# MRPS18B (Small ribosomal subunit protein mS40), Bos taurus

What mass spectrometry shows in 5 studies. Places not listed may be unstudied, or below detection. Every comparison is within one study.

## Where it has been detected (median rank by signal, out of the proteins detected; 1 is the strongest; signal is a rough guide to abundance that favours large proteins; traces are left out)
  myoblasts: no. 1200 of 4800 (1 study)
  blastocyst: no. 1200 of 2000 (1 study)
  granulosa cells: no. 2300 of 4100 (1 study)
  kidney: no. 2700 of 5200 (1 study)

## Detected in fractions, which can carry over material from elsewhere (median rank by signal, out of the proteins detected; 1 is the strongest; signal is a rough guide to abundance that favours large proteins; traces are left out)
  heart, mitochondria: no. 660 of 3500 (1 study)